Rattus norvegicus Ngfg Kallikrein-1 [P00758]

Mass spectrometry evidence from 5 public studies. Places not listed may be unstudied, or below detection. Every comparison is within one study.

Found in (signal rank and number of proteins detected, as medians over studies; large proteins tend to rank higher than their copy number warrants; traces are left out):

• submandibular gland — rank 1 of 4700 (1 study)
• urine — rank 13 of 1900 (1 study)
• saliva — rank 15 of 360 (1 study)
• kidney — rank 2600 of 5300 (2 studies, 1300 to 3800)

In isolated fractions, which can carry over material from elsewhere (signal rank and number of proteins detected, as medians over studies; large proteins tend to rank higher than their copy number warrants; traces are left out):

• urine, extracellular vesicles — rank 80 of 410 (1 study)